Title: Homo sapiens REEP3 (Receptor expression-enhancing protein 3) (entries 1 to 186 of 373)

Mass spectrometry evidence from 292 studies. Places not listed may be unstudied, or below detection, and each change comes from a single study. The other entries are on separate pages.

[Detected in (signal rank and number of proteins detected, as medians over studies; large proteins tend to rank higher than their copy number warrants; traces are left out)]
- myotubes	rank 650 of 4800 (1 study)
- Mast97 cells	rank 2200 of 8700 (1 study)
- N/TERT-1 keratinocytes	rank 2300 of 6900 (1 study)
- HFFF-TERT fibroblasts (Homo sapiens with human cytomegalovirus)	rank 2300 of 7300 (1 study)
- fibroblasts (Homo sapiens with Human betaherpesvirus 5)	rank 2300 of 6900 (1 study)
- KCNR cells	rank 2600 of 8700 (1 study)
- fibroblasts	rank 2400 of 7000 (4 studies, 2000 to 3800)
- BLM cells	rank 2700 of 7700 (1 study)
- temporal artery	rank 2000 of 4200 (1 study)
- Caco-2 cells (Homo sapiens with Severe acute respiratory syndrome coronavirus 2)	rank 2700 of 7400 (1 study)
- T47D cells	rank 2400 of 5900 (3 studies, 2000 to 3800)
- iPSC-derived astrocytes	rank 2600 of 6800 (4 studies, 2200 to 4500)
- Caco-2 cells	rank 2700 of 7400 (1 study)
- pancreatic cancer cell lines	rank 1900 of 3500 (1 study)
- metastatic pancreatic ductal adenocarcinoma tumor	rank 2700 of 7000 (1 study)
- SNU-387 cells	rank 2600 of 6300 (2 studies, 960 to 4200)
- Capan-2 cells	rank 2300 of 4900 (1 study)
- Calu-3 cells	rank 2900 of 7400 (2 studies, 2200 to 3700)
- HFFF2 cells	rank 2800 of 6700 (1 study)
- cultured adipocytes	rank 2600 of 6000 (1 study)
- bronchial epithelial cells (Homo sapiens with Severe acute respiratory syndrome coronavirus 2)	rank 2500 of 5400 (1 study)
- bronchial epithelial cells (Homo sapiens with Severe acute respiratory syndrome-related coronavirus)	rank 2500 of 5400 (1 study)
- limbal epithelial stem cells	rank 2200 of 4100 (1 study)
- bronchial epithelial cells	rank 2500 of 5500 (1 study)
- SU.86.86 cells	rank 3100 of 7900 (1 study)
- placenta barrier model	rank 2900 of 7000 (1 study)
- cancer cell lines	rank 2900 of 6900 (2 studies, 2500 to 3300)
- articular chondrocytes	rank 3000 of 7200 (1 study)
- MAST109 cells	rank 3300 of 8700 (1 study)
- PC-3 cells	rank 3000 of 7200 (6 studies, 2000 to 5400)
- kidney tubular epithelial cells	rank 3400 of 9200 (1 study)
- Jurkat cells	rank 3300 of 8400 (3 studies, 1400 to 6300)
- KGN cells	rank 2300 of 4100 (1 study)
- intestinal organoid monolayers (Homo sapiens with microbial community)	rank 2900 of 6300 (1 study)
- LM2 cells	rank 3100 of 7400 (1 study)
- skin fibroblasts	rank 2400 of 4500 (3 studies, 2300 to 3000)
- HPAF-II cells	rank 2600 of 4900 (1 study)
- keratinocytes	rank 2400 of 4300 (1 study)
- kidney	rank 2900 of 6400 (1 study)
- HaCaT cells	rank 3400 of 8400 (3 studies, 3300 to 3900)
- hepatocytes	rank 2700 of 5100 (1 study)
- hTERT RPE-1 cells	rank 2800 of 5500 (2 studies, 2500 to 3000)
- astrocytes	rank 2800 of 5600 (1 study)
- cancer-associated fibroblasts	rank 3100 of 6700 (2 studies, 1900 to 4200)
- A431 cells	rank 3300 of 7900 (3 studies, 2900 to 5100)
- SNU-423 cells	rank 3100 of 6600 (1 study)
- SK-OV-3 cells	rank 2600 of 4800 (1 study)
- osteoblasts	rank 3200 of 7100 (1 study)
- synovial membrane	rank 3200 of 7000 (1 study)
- cardiac fibroblasts	rank 2400 of 3900 (1 study)
- exocrine pancreas parenchyma	rank 2900 of 5900 (1 study)
- neural stem cells	rank 3600 of 8400 (2 studies, 3100 to 4000)
- bone marrow mesenchymal stem cells	rank 3300 of 7100 (1 study)
- dermal fibroblasts	rank 3000 of 5800 (6 studies, 1300 to 4400)
- jejunal enterocytes	rank 3100 of 6200 (1 study)
- hepatic stellate cells	rank 3100 of 6400 (1 study)
- skin organoid epidermis	rank 3300 of 7100 (1 study)
- MDA-MB-468 cells	rank 4100 of 11000 (1 study)
- MCF7 and T47D cells	rank 3400 of 7400 (1 study)
- iPSC-derived macrophages	rank 3800 of 9100 (1 study)
- RCC4 cells	rank 3200 of 6300 (1 study)
- bone marrow mesenchymal stromal cells	rank 3100 of 5800 (1 study)
- MDA-MB-231 cells	rank 3400 of 6700 (8 studies, middle half 2900 to 3900)
- LNCaP cells	rank 3300 of 6400 (2 studies)
- MFM223 and MDA-MB-231 cells	rank 3400 of 6900 (1 study)
- HFF-1 cells	rank 3000 of 5400 (3 studies, 2700 to 3500)
- Calu-3 cells (Homo sapiens with Severe acute respiratory syndrome coronavirus 2)	rank 3600 of 7400 (3 studies, 2500 to 4400)
- PANC-1 cells	rank 3600 of 7200 (4 studies, 3300 to 3700)
- ovarian tumor	rank 3700 of 7700 (2 studies, 3300 to 4000)
- MD55A3 cells	rank 3700 of 7700 (1 study)
- iPSC-derived astrocytes (Homo sapiens with JC polyomavirus)	rank 3700 of 7600 (1 study)
- breast tumor	rank 3200 of 5700 (2 studies, 2600 to 3800)
- HFF-1 cells (Homo sapiens with Human betaherpesvirus 5)	rank 3000 of 5100 (1 study)
- HEK293T cells	rank 4000 of 8600 (3 studies, 570 to 5600)
- astrocytes (Homo sapiens with Severe acute respiratory syndrome coronavirus 2)	rank 3200 of 5600 (1 study)
- proximal tubular epithelial cells	rank 3500 of 6400 (1 study)
- induced neurons	rank 3600 of 6700 (2 studies, 3400 to 3700)
- glioma stem cells	rank 4000 of 8500 (2 studies, 2900 to 5200)
- jejunal mucosa	rank 3500 of 6400 (1 study)
- BT-549 cells	rank 3700 of 7200 (2 studies, 2300 to 5200)
- A549-ACE2 cells (Homo sapiens with Severe acute respiratory syndrome coronavirus 2)	rank 3400 of 6000 (2 studies, 3200 to 3600)
- synovial fibroblasts	rank 3400 of 6000 (1 study)
- A549-ACE2 cells (Homo sapiens with Severe acute respiratory syndrome-related coronavirus)	rank 3300 of 5700 (1 study)
- iPSC-derived neurons	rank 3800 of 7500 (2 studies)
- NCI-H1975 cells	rank 3900 of 7900 (1 study)
- A549-ACE2 cells	rank 3400 of 6000 (2 studies, 3300 to 3600)
- CD8+ CAR-T cells	rank 3500 of 6400 (1 study)
- MCF10A cells	rank 3800 of 7300 (4 studies, 2700 to 4200)
- occipital artery	rank 2900 of 4200 (1 study)
- HFFF-TERT fibroblasts (Homo sapiens with Human betaherpesvirus 5)	rank 3700 of 7000 (2 studies, 2500 to 5000)
- liver	rank 3400 of 6000 (3 studies, 3100 to 4000)
- ERα-CALUX cells	rank 3100 of 4700 (1 study)
- astrocytes (Homo sapiens with Human immunodeficiency virus 1 with Severe acute respiratory syndrome coronavirus 2)	rank 3400 of 5600 (1 study)
- endothelial colony forming cells	rank 4100 of 8300 (1 study)
- SW1990 cells	rank 3800 of 7000 (1 study)
- NB1 cells	rank 4100 of 8300 (2 studies, 4100 to 4200)
- SW480 cells	rank 4100 of 8200 (4 studies, 3300 to 5300)
- colorectal tumor	rank 4500 of 10000 (1 study)
- Huh7 cells (Homo sapiens with Severe acute respiratory syndrome coronavirus 2)	rank 4000 of 7600 (1 study)
- Flp-In T-REx 293 cells	rank 4100 of 8300 (1 study)
- valve interstitial cells	rank 4000 of 7600 (1 study)
- prostate cancer organoids	rank 3900 of 7100 (1 study)
- pericytes	rank 3700 of 6500 (1 study)
- mesenchymal stem cells	rank 3600 of 6300 (1 study)
- HepG2 cells	rank 4100 of 7800 (7 studies, 3000 to 4800)
- renal proximal tubular epithelial cells	rank 4000 of 7500 (1 study)
- urothelial cells (Homo sapiens with BK polyomavirus)	rank 4000 of 7500 (1 study)
- fibroblasts (Homo sapiens with human cytomegalovirus)	rank 3800 of 6600 (1 study)
- T24 cells	rank 4100 of 7700 (2 studies, 3100 to 5100)
- HPAC cells	rank 3600 of 6100 (1 study)
- renal proximal tubular epithelial cells (Homo sapiens with BK polyomavirus)	rank 4000 of 7500 (1 study)
- bile duct	rank 3200 of 4600 (1 study)
- SK-MEL-147 cells	rank 4200 of 8000 (1 study)
- KM12L4a cells	rank 3500 of 5600 (1 study)
- OV231 cells	rank 4000 of 7200 (1 study)
- fibroblasts (Homo sapiens with Murine respirovirus)	rank 4000 of 7300 (1 study)
- urothelial cells	rank 4100 of 7500 (1 study)
- tumor pericytes	rank 3500 of 5600 (1 study)
- 293T cells (Homo sapiens with Severe acute respiratory syndrome coronavirus 2)	rank 4100 of 7600 (1 study)
- 293T cells	rank 4100 of 7600 (1 study)
- liver spheroids	rank 3600 of 5900 (1 study)
- thoracic aorta	rank 3900 of 6800 (1 study)
- iPSC-derived myoblasts	rank 3600 of 5700 (1 study)
- DLD-1 cells	rank 4600 of 9300 (2 studies, 4500 to 4700)
- SW620 cells	rank 4100 of 7300 (2 studies, 3000 to 5200)
- KM12SM cells	rank 3900 of 6700 (1 study)
- pancreatic stroma	rank 3500 of 5300 (1 study)
- HFFF2 cells (Homo sapiens with Human betaherpesvirus 5)	rank 4000 of 6800 (1 study)
- A549 cells (Homo sapiens with Influenza A virus)	rank 4500 of 8800 (2 studies, 3600 to 5400)
- Panc 10.05 cells	rank 3600 of 5500 (1 study)
- MCF-7 cells	rank 4100 of 7400 (12 studies, middle half 3300 to 4800)
- foreskin fibroblasts	rank 4600 of 9000 (1 study)
- LPS141 cells	rank 4400 of 8200 (1 study)
- differentiated neural progenitor cells	rank 3700 of 5900 (1 study)
- gastric cancer cell lines	rank 4200 of 7500 (1 study)
- A549 cells	rank 4200 of 7500 (14 studies, middle half 3400 to 4300)
- jejunal enteroids	rank 4000 of 6700 (1 study)
- MRC-5 cells (Homo sapiens with Simian adenovirus Y25 with Severe acute respiratory syndrome coronavirus 2)	rank 3800 of 5900 (1 study)
- blood outgrowth endothelial cells	rank 4400 of 8300 (1 study)
- GAMG cells	rank 4100 of 7000 (2 studies, 3000 to 5100)
- TIG-3 cells	rank 4000 of 6700 (1 study)
- AsPC-1 cells	rank 4000 of 6700 (1 study)
- peripheral blood mononuclear cells	rank 4000 of 6600 (1 study)
- monocyte-derived macrophages	rank 3700 of 5700 (3 studies, 2700 to 3800)
- U2OS cells	rank 4600 of 8700 (3 studies, 4100 to 5800)
- glioblastoma cells	rank 4600 of 8700 (2 studies, 4400 to 4800)
- HCT116 cells	rank 4800 of 9600 (2 studies, 3900 to 5800)
- SEM cells	rank 4500 of 8100 (1 study)
- lung tumor	rank 4100 of 6800 (2 studies, 3800 to 4400)
- cervical squamous cell carcinoma cells	rank 4000 of 6300 (1 study)
- ARPE-19 cells	rank 4600 of 8300 (1 study)
- LNCaP AI cells	rank 4100 of 6700 (1 study)
- cholangiocytes	rank 4400 of 7500 (1 study)
- EGI-1 cells	rank 3900 of 5800 (1 study)
- lung endothelial cells	rank 4700 of 8500 (1 study)
- induced pluripotent stem cells	rank 4500 of 7800 (3 studies, 4000 to 6300)
- soleus muscle	rank 3900 of 5800 (1 study)
- HaCaT cells (Homo sapiens with Human alphaherpesvirus 1)	rank 3900 of 5800 (1 study)
- liver endothelial cells	rank 4700 of 8400 (1 study)
- Huh7 cells (Homo sapiens with SARS coronavirus)	rank 4100 of 6500 (1 study)
- HUVEC	rank 4800 of 8900 (2 studies, 3800 to 5900)
- Hs 578T cells	rank 3900 of 5600 (2 studies, 3800 to 4000)
- A549-hACE2 cells	rank 4200 of 6700 (1 study)
- SK-MEL-2 cells	rank 4700 of 8000 (1 study)
- mesangial cells	rank 4300 of 6800 (1 study)
- MRC-5 cells	rank 4000 of 5900 (1 study)
- A549-hACE2 cells (Homo sapiens with Severe acute respiratory syndrome coronavirus 2)	rank 4300 of 6700 (1 study)
- KM12C cells	rank 4300 of 6800 (1 study)
- iPSC-derived cardiomyocytes	rank 4900 of 8500 (2 studies, 3300 to 6400)
- BT-20 cells	rank 4700 of 8100 (1 study)
- THP-1 macrophages (Homo sapiens with Vaccinia virus)	rank 4500 of 7200 (1 study)
- RKO cells	rank 4500 of 7300 (2 studies, 4400 to 4700)
- prostate cancer cells	rank 5200 of 9600 (1 study)
- NCI-H2030 cells	rank 4700 of 7900 (1 study)
- kidney endothelial cells	rank 4900 of 8500 (1 study)
- iPSC-derived endothelial cells	rank 4400 of 6700 (1 study)
- OCI-Ly1 cells	rank 4700 of 7900 (1 study)
- pericytes (Homo sapiens with Severe acute respiratory syndrome coronavirus 2)	rank 4300 of 6500 (1 study)
- Ishikawa cells	rank 4400 of 6800 (1 study)
- U-87 MG cells	rank 4600 of 7400 (1 study)
- GP2d cells	rank 4400 of 6700 (1 study)
- K562 cells	rank 4600 of 7500 (3 studies, 3800 to 5000)
- pericytes (Homo sapiens with Human immunodeficiency virus 1 with Severe acute respiratory syndrome coronavirus 2)	rank 4300 of 6500 (1 study)
- enteroids	rank 4300 of 6300 (1 study)
- HEK293 cells	rank 4900 of 8100 (9 studies, middle half 4000 to 5100)
- microglia	rank 4600 of 7200 (1 study)